Proteins in exosomes from human BxPC-3 pancreatic cancer cells (1 to 237 of 6643)

Exosomes were isolated from the culture medium of untransfected BxPC-3 cells, a human pancreatic ductal adenocarcinoma line derived from a primary tumour and considered poorly metastatic. The study asks which proteins carried by pancreatic tumour exosomes drive macrophages toward an M2, tumour-supporting phenotype.

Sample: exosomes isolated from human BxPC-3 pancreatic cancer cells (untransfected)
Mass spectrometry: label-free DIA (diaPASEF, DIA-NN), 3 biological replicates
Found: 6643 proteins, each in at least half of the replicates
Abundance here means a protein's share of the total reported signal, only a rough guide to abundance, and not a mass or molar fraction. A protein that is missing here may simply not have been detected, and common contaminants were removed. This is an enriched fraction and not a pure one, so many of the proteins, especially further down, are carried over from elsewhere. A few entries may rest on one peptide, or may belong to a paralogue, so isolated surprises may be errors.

symbol	protein	share (%)	usual location
H2BC12	Histone H2B type 1-K	2.8	nucleus and chromosome
ACTB	Actin, cytoplasmic 1	2.1	cytoplasm and cytoskeleton
PPIA	Peptidyl-prolyl cis-trans isomerase A	1.1	cytoplasm and secreted
H4C1	Histone H4	0.95	nucleus and chromosome
EEF1A1	Elongation factor 1-alpha 1	0.85	cytoplasm and nucleus
HSPA8	Heat shock cognate 71 kDa protein	0.67	
RPS27A	Ubiquitin-ribosomal protein eS31 fusion protein	0.67	cytoplasm and nucleus
HSP90AB1	Heat shock protein HSP 90-beta	0.66	cytoplasm and melanosome
TUBA4A	Tubulin alpha-4A chain	0.61	cytoplasm and cytoskeleton
RPS23	Small ribosomal subunit protein uS12	0.6	cytoplasm and cytosol
H1-4	Histone H1.4	0.54	nucleus and chromosome
RPS6	Small ribosomal subunit protein eS6	0.52	cytoplasm and nucleus
H3C1	Histone H3.1	0.51	nucleus and chromosome
PKM	Pyruvate kinase PKM	0.47	cytoplasm and nucleus
HSPA2	Heat shock-related 70 kDa protein 2	0.46	cytoplasm and cytoskeleton
H2AC20	Histone H2A type 2-C	0.44	nucleus and chromosome
SDCBP	Syntenin-1	0.42	cell junction and focal adhesion
GAPDH	Glyceraldehyde-3-phosphate dehydrogenase	0.4	cytoplasm and cytosol
GNAI2	Guanine nucleotide-binding protein G(i) subunit alpha-2	0.4	cytoplasm and cytoskeleton
SRSF4	Serine/arginine-rich splicing factor 4	0.4	nucleus
RHOG	Rho-related GTP-binding protein RhoG	0.4	cell membrane
ANXA6	Annexin A6	0.39	cytoplasm and melanosome
HSP90AA1	Heat shock protein HSP 90-alpha	0.37	nucleus and cytoplasm
CFL1	Cofilin-1	0.36	nucleus and cytoplasm
RPL5	Large ribosomal subunit protein uL18	0.36	cytoplasm and nucleus
RAN	GTP-binding nuclear protein Ran	0.36	nucleus and cytoplasm
SRSF3	Serine/arginine-rich splicing factor 3	0.35	nucleus and cytoplasm
EEF2	Elongation factor 2	0.35	cytoplasm and nucleus
RPS25	Small ribosomal subunit protein eS25	0.35	cytoplasm
CAP1	Adenylyl cyclase-associated protein 1	0.34	cell membrane
HSPA6	Heat shock 70 kDa protein 6	0.31	
RPS4X	Small ribosomal subunit protein eS4, X isoform	0.29	cytoplasm and nucleus
SUB1	Activated RNA polymerase II transcriptional coactivator p15	0.28	nucleus
RAP1A	Ras-related protein Rap-1A	0.28	cell membrane and cytoplasm
CLTC	Clathrin heavy chain 1	0.28	cytoplasmic vesicle membrane and membrane
PDCD6IP	Programmed cell death 6-interacting protein	0.27	cytoplasm and cytosol
PABPC1	Polyadenylate-binding protein 1	0.27	cytoplasm and stress granule
TUBB4B	Tubulin beta-4B chain	0.27	cytoplasm and cytoskeleton
RPL26	Large ribosomal subunit protein uL24	0.27	cytoplasm
MIF	Macrophage migration inhibitory factor	0.26	secreted and cytoplasm
RPSA	Small ribosomal subunit protein uS2	0.26	cell membrane and cytoplasm
RPS2	Small ribosomal subunit protein uS5	0.26	cytoplasm and nucleus
RPS3	Small ribosomal subunit protein uS3	0.25	cytoplasm and nucleus
ANXA4	Annexin A4	0.25	zymogen granule membrane
CHMP4B	Charged multivesicular body protein 4b	0.25	cytoplasm and cytosol
TUBB	Tubulin beta chain	0.25	cytoplasm and cytoskeleton
CLIC1	Chloride intracellular channel protein 1	0.24	nucleus and cytoplasm
RPS8	Small ribosomal subunit protein eS8	0.24	cytoplasm and membrane
RHOA	Transforming protein RhoA	0.24	cell membrane and cytoplasm
GNB1	Guanine nucleotide-binding protein G(I)/G(S)/G(T) subunit beta-1	0.24	
RAB35	Ras-related protein Rab-35	0.23	cell membrane and membrane
ENO1	Alpha-enolase	0.23	cytoplasm and cell membrane
DEFA1	Neutrophil defensin 1	0.23	secreted
RPL3	Large ribosomal subunit protein uL3	0.22	nucleus and nucleolus
HNRNPU	Heterogeneous nuclear ribonucleoprotein U	0.21	nucleus and chromosome
NCL	Nucleolin	0.21	nucleus and nucleolus
RPS3A	Small ribosomal subunit protein eS1	0.21	cytoplasm and nucleus
ANXA11	Annexin A11	0.21	cytoplasm and melanosome
H1-5	Histone H1.5	0.21	nucleus and chromosome
FABP4	Fatty acid-binding protein, adipocyte	0.21	cytoplasm and nucleus
RAP1BL	Ras-related protein Rap-1b-like protein	0.2	cell membrane and cytoplasm
TUBA1C	Tubulin alpha-1C chain	0.2	cytoplasm and cytoskeleton
RPS16	Small ribosomal subunit protein uS9	0.2	cytoplasm and nucleus
RPS18	Small ribosomal subunit protein uS13	0.2	cytoplasm
RPS13	Small ribosomal subunit protein uS15	0.2	cytoplasm and nucleus
RPL27	Large ribosomal subunit protein eL27	0.2	cytoplasm and cytosol
DDX17	Probable ATP-dependent RNA helicase DDX17	0.2	nucleus and nucleolus
ALG1	Chitobiosyldiphosphodolichol beta-mannosyltransferase	0.19	endoplasmic reticulum
FN1	Fibronectin	0.19	secreted and extracellular space
SRSF7	Serine/arginine-rich splicing factor 7	0.19	nucleus and cytoplasm
SPP2	Secreted phosphoprotein 24	0.19	secreted
PTPRC	Receptor-type tyrosine-protein phosphatase C	0.19	cell membrane and membrane raft
FILIP1	Filamin-A-interacting protein 1	0.18	cytoplasm and cytoskeleton
SLK	STE20-like serine/threonine-protein kinase	0.18	cytoplasm
RPS24	Small ribosomal subunit protein eS24	0.18	cytoplasm and nucleus
RPL27A	Large ribosomal subunit protein uL15	0.18	cytoplasm
ELANE	Neutrophil elastase	0.18	cytoplasmic vesicle and phagosome
RACK1	Small ribosomal subunit protein RACK1	0.18	cell membrane and cytoplasm
PGK1	Phosphoglycerate kinase 1	0.18	cytoplasm and cytosol
RPL23A	Large ribosomal subunit protein uL23	0.18	cytoplasm and nucleus
RDX	Radixin	0.17	cell membrane and cytoplasm
RPS11	Small ribosomal subunit protein uS17	0.17	cytoplasm and nucleus
ATP1A1	Sodium/potassium-transporting ATPase subunit alpha-1	0.17	cell membrane and basolateral cell membrane
CTSG	Cathepsin G	0.17	cell membrane and cytoplasmic granule
MSN	Moesin	0.17	cell membrane and cytoplasm
H2BC26	Histone H2B type 3-B	0.17	nucleus and chromosome
PHGDH	D-3-phosphoglycerate dehydrogenase	0.17	
SRSF1	Serine/arginine-rich splicing factor 1	0.17	cytoplasm and nucleus
TMSB4X	Thymosin beta-4	0.17	cytoplasm and cytoskeleton
GSN	Gelsolin	0.17	cytoplasm and cytoskeleton
ANXA5	Annexin A5	0.16	
RPL7A	Large ribosomal subunit protein eL8	0.16	cytoplasm
BSG	Basigin	0.16	melanosome and cell membrane
RPL24	Large ribosomal subunit protein eL24	0.16	cytoplasm
RPL13	Large ribosomal subunit protein eL13	0.16	cytoplasm
RPS9	Small ribosomal subunit protein uS4	0.15	cytoplasm and nucleus
HNRNPC	Heterogeneous nuclear ribonucleoproteins C1/C2	0.15	nucleus
CALM1	Calmodulin-1	0.14	cytoplasm and cytoskeleton
THBS1	Thrombospondin-1	0.14	secreted and cell surface
YWHAQ	14-3-3 protein theta	0.14	cytoplasm
RPL28	Large ribosomal subunit protein eL28	0.14	cytoplasm
CA2	Carbonic anhydrase 2	0.14	cytoplasm and cell membrane
RPL9	Large ribosomal subunit protein uL6	0.14	cytoplasm
HSPE1	10 kDa heat shock protein, mitochondrial	0.13	mitochondrion
RPL17	Large ribosomal subunit protein uL22	0.13	cytoplasm
TXN	Thioredoxin	0.13	nucleus and cytoplasm
MACROH2A1	Core histone macro-H2A.1	0.13	nucleus and chromosome
ITGB1	Integrin beta-1	0.13	cell membrane and cell projection
C4A	Complement C4-A	0.13	secreted and synapse
RAB7A	Ras-related protein Rab-7a	0.13	cytoplasmic vesicle and phagosome membrane
RPS7	Small ribosomal subunit protein eS7	0.13	cytoplasm and cytoskeleton
CAPZA1	F-actin-capping protein subunit alpha-1	0.13	cytoplasm and cytoskeleton
SHROOM2	Protein Shroom2	0.13	apical cell membrane and cell junction
RPL15	Large ribosomal subunit protein eL15	0.13	cytoplasm
RPS20	Small ribosomal subunit protein uS10	0.13	cytoplasm
RAC1	Ras-related C3 botulinum toxin substrate 1	0.13	cell membrane and melanosome
LDHA	L-lactate dehydrogenase A chain	0.13	cytoplasm
CCT3	T-complex protein 1 subunit gamma	0.12	cytoplasm
RPLP0	Large ribosomal subunit protein uL10	0.12	nucleus and cytoplasm
RPL22	Large ribosomal subunit protein eL22	0.12	cytoplasm
PFN1	Profilin-1	0.12	cytoplasm and cytoskeleton
S100A4	Protein S100-A4	0.12	secreted and nucleus
MPO	Myeloperoxidase	0.12	lysosome
ARPC4	Actin-related protein 2/3 complex subunit 4	0.12	cytoplasm and cytoskeleton
FABP5	Fatty acid-binding protein 5	0.12	cytoplasm and nucleus
LGALS1	Galectin-1	0.12	secreted and extracellular space
HNRNPK	Heterogeneous nuclear ribonucleoprotein K	0.12	cytoplasm and nucleus
MAT2B	Methionine adenosyltransferase 2 subunit beta	0.12	
CHI3L1	Chitinase-3-like protein 1	0.12	secreted and extracellular space
B2M	Beta-2-microglobulin	0.12	secreted and cell surface
MYL6	Myosin light polypeptide 6	0.12	
RPL10	Large ribosomal subunit protein uL16	0.12	cytoplasm
LCP1	Plastin-2	0.12	cytoplasm and cytoskeleton
PLD3	5'-3' exonuclease PLD3	0.11	endoplasmic reticulum and lysosome
RPL18A	Large ribosomal subunit protein eL20	0.11	cytoplasm
HMGB1	High mobility group protein B1	0.11	nucleus and chromosome
PCBP2	Poly(rC)-binding protein 2	0.11	nucleus and cytoplasm
ANXA2	Annexin A2	0.11	secreted and extracellular space
ARF5	ADP-ribosylation factor 5	0.11	Golgi and cytoplasm
ANPEP	Aminopeptidase N	0.11	cell membrane
RPL35A	Large ribosomal subunit protein eL33	0.11	cytoplasm
GLO1	Lactoylglutathione lyase	0.11	
CD63	CD63 antigen	0.11	cell membrane and lysosome
PCBP1	Poly(rC)-binding protein 1	0.11	nucleus and cytoplasm
APOE	Apolipoprotein E	0.11	secreted and extracellular space
TRAP1	Heat shock protein 75 kDa, mitochondrial	0.11	mitochondrion
LBP	Lipopolysaccharide-binding protein	0.11	secreted and cytoplasmic granule membrane
FANCM	Fanconi anemia group M protein	0.11	nucleus
CORO1A	Coronin-1A	0.11	cytoplasm and cytoskeleton
PPP2R5E	Serine/threonine-protein phosphatase 2A 56 kDa regulatory subunit epsilon isoform	0.11	cytoplasm
ITGB2	Integrin beta-2	0.11	cell membrane and membrane raft
RPS17	Small ribosomal subunit protein eS17	0.11	cytoplasm and nucleus
ENO2	Gamma-enolase	0.11	cytoplasm and cell membrane
ACTR2	Actin-related protein 2	0.11	cytoplasm and cytoskeleton
IRF5	Interferon regulatory factor 5	0.11	cytoplasm and nucleus
IST1	IST1 homolog	0.11	cytoplasmic vesicle and cytoplasm
HSP90B1	Endoplasmin	0.11	endoplasmic reticulum and sarcoplasmic reticulum lumen
RPL4	Large ribosomal subunit protein uL4	0.11	cytoplasm
YWHAZ	14-3-3 protein zeta/delta	0.11	cytoplasm and melanosome
LAPTM5	Lysosomal-associated transmembrane protein 5	0.11	lysosome
CDC42	Cell division control protein 42 homolog	0.11	cell membrane and cytoplasm
CALR	Calreticulin	0.11	endoplasmic reticulum and cytoplasm
RPLP2	Large ribosomal subunit protein P2	0.11	
PTGES3	Prostaglandin E synthase 3	0.1	cytoplasm
AHCY	Adenosylhomocysteinase	0.1	cytoplasm and melanosome
P4HB	Protein disulfide-isomerase	0.1	endoplasmic reticulum and melanosome
RAC2	Ras-related C3 botulinum toxin substrate 2	0.1	cytoplasm
PPIB	Peptidyl-prolyl cis-trans isomerase B	0.1	virion and endoplasmic reticulum
LPL	Lipoprotein lipase	0.1	cell membrane and secreted
EIF4A1	Eukaryotic initiation factor 4A-I	0.1	cytoplasm and perinuclear region
RPS14	Small ribosomal subunit protein uS11	0.1	cytoplasm and nucleus
FASN	Fatty acid synthase	0.099	cytoplasm and melanosome
ATP5F1B	ATP synthase F(1) complex subunit beta, mitochondrial	0.098	mitochondrion
RPL11	Large ribosomal subunit protein uL5	0.098	nucleus and nucleolus
RAB11B	Ras-related protein Rab-11B	0.098	recycling endosome membrane and cytoplasmic vesicle
TCP1	T-complex protein 1 subunit alpha	0.098	cytoplasm and cytosol
SLC3A2	Amino acid transporter heavy chain SLC3A2	0.097	apical cell membrane and cell membrane
YWHAG	14-3-3 protein gamma	0.097	cytoplasm and cytosol
MT2A	Metallothionein-2	0.096	
RPL32	Large ribosomal subunit protein eL32	0.096	cytoplasm
LDHB	L-lactate dehydrogenase B chain	0.096	cytoplasm and mitochondrion
CHMP1B	Charged multivesicular body protein 1b	0.096	cytoplasm and cytosol
GNB2	G protein subunit beta 2	0.096	
ST7	Suppressor of tumorigenicity 7 protein	0.095	membrane
ORM1	Alpha-1-acid glycoprotein 1	0.095	secreted
PRDX1	Peroxiredoxin-1	0.095	cytoplasm and melanosome
CCT6A	T-complex protein 1 subunit zeta	0.095	cytoplasm
VAMP8	Vesicle-associated membrane protein 8	0.095	lysosome and early endosome membrane
CCT2	T-complex protein 1 subunit beta	0.094	cytoplasm
EIF3L	Eukaryotic translation initiation factor 3 subunit L	0.094	cytoplasm
RPL38	Large ribosomal subunit protein eL38	0.093	cytoplasm
PARP1	Poly [ADP-ribose] polymerase 1	0.093	chromosome and nucleus
COTL1	Coactosin-like protein	0.092	cytoplasm and cytoskeleton
ITGAM	Integrin alpha-M	0.092	cell membrane and membrane raft
PUS7L	Pseudouridylate synthase PUS7L	0.091	
G6PD	Glucose-6-phosphate 1-dehydrogenase	0.091	cytoplasm and cytosol
SH3BGRL3	SH3 domain-binding glutamic acid-rich-like protein 3	0.09	cytoplasm and cytosol
RPS10	Small ribosomal subunit protein eS10	0.089	cytoplasm and nucleus
MRTFA	Myocardin-related transcription factor A	0.089	cytoplasm and nucleus
RPL21	Large ribosomal subunit protein eL21	0.087	cytoplasm and cytosol
RAB5C	Ras-related protein Rab-5C	0.087	cell membrane and early endosome membrane
RPL8	Large ribosomal subunit protein uL2	0.087	cytoplasm
HSPB1	Heat shock protein beta-1	0.087	cytoplasm and nucleus
ARF3	ADP-ribosylation factor 3	0.086	Golgi and cytoplasm
SH3GL1	Endophilin-A2	0.086	cytoplasm and early endosome membrane
ANXA1	Annexin A1	0.086	nucleus and cytoplasm
MVP	Major vault protein	0.086	cytoplasm and nucleus
ICAM1	Intercellular adhesion molecule 1	0.085	membrane
TMED10	Transmembrane emp24 domain-containing protein 10	0.084	endoplasmic reticulum and Golgi
ALDOA	Fructose-bisphosphate aldolase A	0.084	cytoplasm and myofibril
H2AC21	Histone H2A type 2-B	0.084	nucleus and chromosome
H3-7	Histone H3-7	0.084	nucleus and chromosome
DDX39A	ATP-dependent RNA helicase DDX39A	0.083	nucleus and cytoplasm
VPS4B	Vacuolar protein sorting-associated protein 4B	0.083	late endosome membrane
APRT	Adenine phosphoribosyltransferase	0.082	cytoplasm
TOMM34	Mitochondrial import receptor subunit TOM34	0.082	cytoplasm and mitochondrion
CD44	CD44 antigen	0.082	cell membrane and cell projection
RPL30	Large ribosomal subunit protein eL30	0.082	cytoplasm
VTA1	Vacuolar protein sorting-associated protein VTA1 homolog	0.081	cytoplasm and endosome membrane
RPL14	Large ribosomal subunit protein eL14	0.081	cytoplasm
PDIA3	Protein disulfide-isomerase A3	0.081	endoplasmic reticulum and melanosome
PTPN6	Tyrosine-protein phosphatase non-receptor type 6	0.081	cytoplasm and nucleus
WDR1	WD repeat-containing protein 1	0.08	cytoplasm and cytoskeleton
LAMP1	Lysosome-associated membrane glycoprotein 1	0.08	lysosome and endosome membrane
RPL13A	Large ribosomal subunit protein uL13	0.079	cytoplasm
AZU1	Azurocidin	0.079	cytoplasmic granule membrane
RPS26	Small ribosomal subunit protein eS26	0.079	cytoplasm and cytosol
FERMT3	Fermitin family homolog 3	0.078	cell projection and podosome
IGFBP1	Insulin-like growth factor-binding protein 1	0.078	secreted
LGALS9	Galectin-9	0.078	cytoplasm and nucleus
PECAM1	Platelet endothelial cell adhesion molecule	0.077	cell membrane and membrane raft
PPT1	Palmitoyl-protein thioesterase 1	0.077	lysosome and secreted
HSPA5	Endoplasmic reticulum chaperone BiP	0.077	endoplasmic reticulum and melanosome
GPX3	Glutathione peroxidase 3	0.076	secreted
ZC2HC1A	Zinc finger C2HC-type containing 1A	0.076	
ACTR3	Actin-related protein 3	0.075	cytoplasm and cytoskeleton
NME1	Nucleoside diphosphate kinase A	0.075	cytoplasm and nucleus

Exosome markers are among the top proteins, including syntenin-1 (SDCBP), ALIX (PDCD6IP) and CHMP4B, together with annexins A4 and A6, the Rho-family GTPase RhoG and clathrin heavy chain. Abundant histones and ribosomal proteins point to co-isolated nucleoprotein material, a common feature of vesicle preparations. Values are each protein's share of total signal intensity, not absolute amounts.